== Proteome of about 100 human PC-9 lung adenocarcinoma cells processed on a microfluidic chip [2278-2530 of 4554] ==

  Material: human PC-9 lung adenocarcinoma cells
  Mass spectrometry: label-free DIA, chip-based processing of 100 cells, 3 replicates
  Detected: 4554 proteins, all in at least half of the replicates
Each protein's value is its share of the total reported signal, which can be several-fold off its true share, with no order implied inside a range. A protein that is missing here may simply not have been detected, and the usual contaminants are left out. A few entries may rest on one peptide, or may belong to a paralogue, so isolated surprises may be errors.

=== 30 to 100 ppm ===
gene,accession,protein
AAMDC,Q9H7C9,Mth938 domain-containing protein
AASDHPPT,Q9NRN7,L-aminoadipate-semialdehyde dehydrogenase-phosphopantetheinyl transferase
ABHD14B,Q96IU4,Putative protein-lysine deacylase ABHD14B
ABR,Q12979,Active breakpoint cluster region-related protein
ADAR,P55265,Double-stranded RNA-specific adenosine deaminase
AFDN,P55196,Afadin
AHCTF1,Q8WYP5,Protein ELYS
ALDH16A1,Q8IZ83,Aldehyde dehydrogenase family 16 member A1
AMFR,Q9UKV5,E3 ubiquitin-protein ligase AMFR
APP,P05067,Amyloid-beta precursor protein
AQR,O60306,RNA helicase aquarius
ARMC10,Q8N2F6,Armadillo repeat-containing protein 10
ARMC6,Q6NXE6,Armadillo repeat-containing protein 6
ASH2L,Q9UBL3,Set1/Ash2 histone methyltransferase complex subunit ASH2
ATPAF2,Q8N5M1,ATP synthase mitochondrial F1 complex assembly factor 2
AXL,P30530,Tyrosine-protein kinase receptor UFO
BCL10,O95999,B-cell lymphoma/leukemia 10
C12orf57,Q99622,Protein C10
C1orf122,Q6ZSJ8,Uncharacterized protein C1orf122
C5orf22,Q49AR2,UPF0489 protein C5orf22
C8orf82,Q6P1X6,UPF0598 protein C8orf82
CA2,P00918,Carbonic anhydrase 2
CC2D1A,Q6P1N0,Coiled-coil and C2 domain-containing protein 1A
CCDC134,Q9H6E4,Coiled-coil domain-containing protein 134
CCS,O14618,Copper chaperone for superoxide dismutase
CDC20,Q12834,Cell division cycle protein 20 homolog
CDH1,P12830,Cadherin-1
CDK9,P50750,Cyclin-dependent kinase 9
CHCHD4,Q8N4Q1,Mitochondrial intermembrane space import and assembly protein 40
CHRAC1,Q9NRG0,Chromatin accessibility complex protein 1
CIAO2B,Q9Y3D0,Cytosolic iron-sulfur assembly component 2B
CKS2,P33552,Cyclin-dependent kinases regulatory subunit 2
CNOT10,Q9H9A5,CCR4-NOT transcription complex subunit 10
CNOT9,Q92600,CCR4-NOT transcription complex subunit 9
COG3,Q96JB2,Conserved oligomeric Golgi complex subunit 3
CPSF2,Q9P2I0,Cleavage and polyadenylation specificity factor subunit 2
CSK,P41240,Tyrosine-protein kinase CSK
CSNK1A1,P48729,Casein kinase I isoform alpha
CWC22,Q9HCG8,Pre-mRNA-splicing factor CWC22 homolog
CZIB,Q9NWV4,CXXC motif containing zinc binding protein
DCAF7,P61962,DDB1- and CUL4-associated factor 7
DCPS,Q96C86,m7GpppX diphosphatase
DCXR,Q7Z4W1,L-xylulose reductase
DDB2,Q92466,DNA damage-binding protein 2
DDRGK1,Q96HY6,DDRGK domain-containing protein 1
DHX36,Q9H2U1,ATP-dependent DNA/RNA helicase DHX36
DLGAP5,Q15398,Disks large-associated protein 5
DNAJC2,Q99543,DnaJ homolog subfamily C member 2
DNTTIP2,Q5QJE6,Deoxynucleotidyltransferase terminal-interacting protein 2
DYNLL2,Q96FJ2,"Dynein light chain 2, cytoplasmic"
EPCAM,P16422,Epithelial cell adhesion molecule
EPS8L1,Q8TE68,Epidermal growth factor receptor kinase substrate 8-like protein 1
ERAL1,O75616,"GTPase Era, mitochondrial"
ERAP1,Q9NZ08,Endoplasmic reticulum aminopeptidase 1
ERCC6,Q03468,DNA excision repair protein ERCC-6
ERLIN2,O94905,Erlin-2
ESRP1,Q6NXG1,Epithelial splicing regulatory protein 1
EXOSC4,Q9NPD3,Exosome complex component RRP41
EXOSC5,Q9NQT4,Exosome complex component RRP46
EXT2,Q93063,Exostosin-2
FADS1,O60427,Acyl-CoA (8-3)-desaturase
FAM210A,Q96ND0,Protein FAM210A
FBXO22,Q8NEZ5,F-box only protein 22
FIP1L1,Q6UN15,Pre-mRNA 3'-end-processing factor FIP1
FOXRED1,Q96CU9,FAD-dependent oxidoreductase domain-containing protein 1
GALM,Q96C23,Galactose mutarotase
GGPS1,O95749,Geranylgeranyl pyrophosphate synthase
GINS4,Q9BRT9,DNA replication complex GINS protein SLD5
GLB1,P16278,Beta-galactosidase
GLE1,Q53GS7,mRNA export factor GLE1
GLG1,Q92896,Golgi apparatus protein 1
GMFB,P60983,Glia maturation factor beta
GTF2B,Q00403,Transcription initiation factor IIB
GTF3C2,Q8WUA4,General transcription factor 3C polypeptide 2
GTPBP10,A4D1E9,GTP-binding protein 10
H1-4,P10412,Histone H1.4
HAGH,Q16775,"Hydroxyacylglutathione hydrolase, mitochondrial"
HARS2,P49590,"Histidine--tRNA ligase, mitochondrial"
HBS1L,Q9Y450,HBS1-like protein
HCCS,P53701,Holocytochrome c-type synthase
HDHD3,Q9BSH5,Haloacid dehalogenase-like hydrolase domain-containing protein 3
HSP90AB4P,Q58FF6,Putative heat shock protein HSP 90-beta 4
HSPA4L,O95757,Heat shock 70 kDa protein 4L
ICAM1,P05362,Intercellular adhesion molecule 1
INF2,Q27J81,Inverted formin-2
INPP4B,O15327,Inositol polyphosphate 4-phosphatase type II
IRF2BPL,Q9H1B7,Probable E3 ubiquitin-protein ligase IRF2BPL
ISCA2,Q86U28,"Iron-sulfur cluster assembly 2 homolog, mitochondrial"
IWS1,Q96ST2,Protein IWS1 homolog
KIF11,P52732,Kinesin-like protein KIF11
KIF22,Q14807,Kinesin-like protein KIF22
KIF2C,Q99661,Kinesin-like protein KIF2C
KIF4A,O95239,Chromosome-associated kinesin KIF4A
KLC2,Q9H0B6,Kinesin light chain 2
KNSTRN,Q9Y448,Small kinetochore-associated protein
LARP7,Q4G0J3,La-related protein 7
LIG1,P18858,DNA ligase 1
LMO7,Q8WWI1,LIM domain only protein 7
LPCAT1,Q8NF37,Lysophosphatidylcholine acyltransferase 1
MAN2B1,O00754,Lysosomal alpha-mannosidase
MAP2K2,P36507,Dual specificity mitogen-activated protein kinase kinase 2
MECR,Q9BV79,"Enoyl-[acyl-carrier-protein] reductase, mitochondrial"
MFAP1,P55081,Microfibrillar-associated protein 1
MOV10,Q9HCE1,Helicase MOV-10
MPG,P29372,DNA-3-methyladenine glycosylase
MPST,P25325,3-mercaptopyruvate sulfurtransferase
MRPL20,Q9BYC9,Large ribosomal subunit protein bL20m
MRPL39,Q9NYK5,Large ribosomal subunit protein mL39
MRPL40,Q9NQ50,Large ribosomal subunit protein mL40
MRPL47,Q9HD33,Large ribosomal subunit protein uL29m
MRPS18B,Q9Y676,Small ribosomal subunit protein mS40
MT-ND4,P03905,NADH-ubiquinone oxidoreductase chain 4
MTAP,Q13126,S-methyl-5'-thioadenosine phosphorylase
MTFP1,Q9UDX5,Mitochondrial fission process protein 1
NDRG3,Q9UGV2,Protein NDRG3
NDUFA13,Q9P0J0,NADH dehydrogenase [ubiquinone] 1 alpha subcomplex subunit 13
NDUFA8,P51970,NADH dehydrogenase [ubiquinone] 1 alpha subcomplex subunit 8
NELFA,Q9H3P2,Negative elongation factor A
NFATC2IP,Q8NCF5,NFATC2-interacting protein
NFKBIB,Q15653,NF-kappa-B inhibitor beta
NFYC,Q13952,Nuclear transcription factor Y subunit gamma
NGDN,Q8NEJ9,Neuroguidin
NIPSNAP1,Q9BPW8,Protein NipSnap homolog 1
NMRAL1,Q9HBL8,NmrA-like family domain-containing protein 1
NOC2L,Q9Y3T9,Nucleolar complex protein 2 homolog
NOL11,Q9H8H0,Nucleolar protein 11
NOP14,P78316,Nucleolar protein 14
NPC2,P61916,NPC intracellular cholesterol transporter 2
NR2C2AP,Q86WQ0,Nuclear receptor 2C2-associated protein
NTPCR,Q9BSD7,Cancer-related nucleoside-triphosphatase
NUFIP2,Q7Z417,FMR1-interacting protein NUFIP2
NUP188,Q5SRE5,Nucleoporin NUP188
OCRL,Q01968,Inositol polyphosphate 5-phosphatase OCRL
OGFR,Q9NZT2,Opioid growth factor receptor
OGT,O15294,UDP-N-acetylglucosamine--peptide N-acetylglucosaminyltransferase 110 kDa subunit
ORC2,Q13416,Origin recognition complex subunit 2
OSBPL8,Q9BZF1,Oxysterol-binding protein-related protein 8
OTUD4,Q01804,OTU domain-containing protein 4
PAF1,Q8N7H5,RNA polymerase II-associated factor 1 homolog
PAK1,Q13153,Serine/threonine-protein kinase PAK 1
PARG,Q86W56,Poly(ADP-ribose) glycohydrolase
PARN,O95453,Poly(A)-specific ribonuclease PARN
PCLAF,Q15004,PCNA-associated factor
PDCL3,Q9H2J4,Phosducin-like protein 3
PDXP,Q96GD0,Chronophin
PEX3,P56589,Peroxisomal biogenesis factor 3
PIN1,Q13526,Peptidyl-prolyl cis-trans isomerase NIMA-interacting 1
PLEKHA5,Q9HAU0,Pleckstrin homology domain-containing family A member 5
PLK1,P53350,Serine/threonine-protein kinase PLK1
PLPBP,O94903,Pyridoxal phosphate homeostasis protein
POLR1D,Q9Y2S0,DNA-directed RNA polymerases I and III subunit RPAC2
POLR2D,O15514,DNA-directed RNA polymerase II subunit RPB4
POLR3B,Q9NW08,DNA-directed RNA polymerase III subunit RPC2
PPFIA1,Q13136,Liprin-alpha-1
PPP1CB,P62140,Serine/threonine-protein phosphatase PP1-beta catalytic subunit
PPP2R5E,Q16537,Serine/threonine-protein phosphatase 2A 56 kDa regulatory subunit epsilon isoform
PQBP1,O60828,Polyglutamine-binding protein 1
PSME4,Q14997,Proteasome activator complex subunit 4
PSMG2,Q969U7,Proteasome assembly chaperone 2
PTGR2,Q8N8N7,Prostaglandin reductase 2
PWP2,Q15269,Periodic tryptophan protein 2 homolog
QNG1,Q5T6V5,Queuosine 5'-phosphate N-glycosylase/hydrolase
RAB11FIP1,Q6WKZ4,Rab11 family-interacting protein 1
RAB12,Q6IQ22,Ras-related protein Rab-12
RAB27B,O00194,Ras-related protein Rab-27B
RAB34,Q9BZG1,Ras-related protein Rab-34
RAB3GAP1,Q15042,Rab3 GTPase-activating protein catalytic subunit
RAB6C,Q9H0N0,Ras-related protein Rab-6C
RABGGTB,P53611,Geranylgeranyl transferase type-2 subunit beta
RANBP3,Q9H6Z4,Ran-binding protein 3
RASA1,P20936,Ras GTPase-activating protein 1
RBM4,Q9BWF3,RNA-binding protein 4
RCN2,Q14257,Reticulocalbin-2
RCOR1,Q9UKL0,REST corepressor 1
RDH13,Q8NBN7,Retinol dehydrogenase 13
RFC1,P35251,Replication factor C subunit 1
RIMOC1,A6NDU8,RAB7A-interacting MON1-CCZ1 complex subunit 1
ROCK2,O75116,Rho-associated protein kinase 2
RPAP3,Q9H6T3,RNA polymerase II-associated protein 3
RPIA,P49247,Ribose-5-phosphate isomerase
RPP30,P78346,Ribonuclease P protein subunit p30
RPRD1B,Q9NQG5,Regulation of nuclear pre-mRNA domain-containing protein 1B
RPS19BP1,Q86WX3,Active regulator of SIRT1
RSL24D1,Q9UHA3,Probable ribosome biogenesis protein RLP24
RTCA,O00442,RNA 3'-terminal phosphate cyclase
RTF2,Q9BY42,Replication termination factor 2
SAAL1,Q96ER3,Protein SAAL1
SARS2,Q9NP81,"Serine--tRNA ligase, mitochondrial"
SART3,Q15020,"Spliceosome associated factor 3, U4/U6 recycling protein"
SCYL1,Q96KG9,N-terminal kinase-like protein
SEC23B,Q15437,Protein transport protein Sec23B
SEH1L,Q96EE3,Nucleoporin SEH1
SENP3,Q9H4L4,Sentrin-specific protease 3
SEPTIN6,Q14141,Septin-6
SFXN3,Q9BWM7,Sideroflexin-3
SH3PXD2B,A1X283,SH3 and PX domain-containing protein 2B
SIN3A,Q96ST3,Paired amphipathic helix protein Sin3a
SLC39A11,Q8N1S5,Zinc transporter ZIP11
SLC44A1,Q8WWI5,Choline transporter-like protein 1
SMAP1,Q8IYB5,Stromal membrane-associated protein 1
SMARCD2,Q92925,SWI/SNF-related matrix-associated actin-dependent regulator of chromatin subfamily D member 2
SNRPB2,P08579,U2 small nuclear ribonucleoprotein B''
SNTB2,Q13425,Beta-2-syntrophin
SNX5,Q9Y5X3,Sorting nexin-5
SNX6,Q9UNH7,Sorting nexin-6
SNX9,Q9Y5X1,Sorting nexin-9
SPART,Q8N0X7,Spartin
SPTLC1,O15269,Serine palmitoyltransferase 1
SRPK2,P78362,SRSF protein kinase 2
SRRM1,Q8IYB3,Serine/arginine repetitive matrix protein 1
SRSF11,Q05519,Serine/arginine-rich splicing factor 11
SSU72,Q9NP77,RNA polymerase II subunit A C-terminal domain phosphatase SSU72
STAG2,Q8N3U4,Cohesin subunit SA-2
STARD3NL,O95772,STARD3 N-terminal-like protein
SUPV3L1,Q8IYB8,"ATP-dependent RNA helicase SUPV3L1, mitochondrial"
SURF6,O75683,Surfeit locus protein 6
SVIL,O95425,Supervillin
SYK,P43405,Tyrosine-protein kinase SYK
TACC3,Q9Y6A5,Transforming acidic coiled-coil-containing protein 3
TBC1D15,Q8TC07,TBC1 domain family member 15
TBCC,Q15814,Tubulin-specific chaperone C
THBS1,P07996,Thrombospondin-1
TIMM10,P62072,Mitochondrial import inner membrane translocase subunit Tim10
TMEM165,Q9HC07,Putative divalent cation/proton antiporter TMEM165
TMEM230,Q96A57,Transmembrane protein 230
TMEM263,Q8WUH6,Transmembrane protein 263
TMEM35B,Q8NCS4,Transmembrane protein 35B
TMTC3,Q6ZXV5,Protein O-mannosyl-transferase TMTC3
TNIP1,Q15025,TNFAIP3-interacting protein 1
TOMM20,Q15388,Mitochondrial import receptor subunit TOM20 homolog
TPD52L1,Q16890,Tumor protein D53
TRADD,Q15628,Tumor necrosis factor receptor type 1-associated DEATH domain protein
TRNT1,Q96Q11,"CCA tRNA nucleotidyltransferase 1, mitochondrial"
TSEN34,Q9BSV6,tRNA-splicing endonuclease subunit Sen34
TSFM,P43897,"Elongation factor Ts, mitochondrial"
TTC9C,Q8N5M4,Tetratricopeptide repeat protein 9C
TUBB3,Q13509,Tubulin beta-3 chain
TUBGCP2,Q9BSJ2,Gamma-tubulin complex component 2
TUFT1,Q9NNX1,Tuftelin
TXLNA,P40222,Alpha-taxilin
UTP11,Q9Y3A2,Probable U3 small nucleolar RNA-associated protein 11
WDHD1,O75717,WD repeat and HMG-box DNA-binding protein 1
WDR3,Q9UNX4,WD repeat-containing protein 3
WDR46,O15213,WD repeat-containing protein 46
WDR5,P61964,WD repeat-containing protein 5
XPO5,Q9HAV4,Exportin-5
XPO7,Q9UIA9,Exportin-7
XPOT,O43592,Exportin-T
XRCC1,P18887,DNA repair protein XRCC1
YIPF4,Q9BSR8,Protein YIPF4
YME1L1,Q96TA2,ATP-dependent zinc metalloprotease YME1L1
ZNF706,Q9Y5V0,Zinc finger protein 706
ZRANB2,O95218,Zinc finger Ran-binding domain-containing protein 2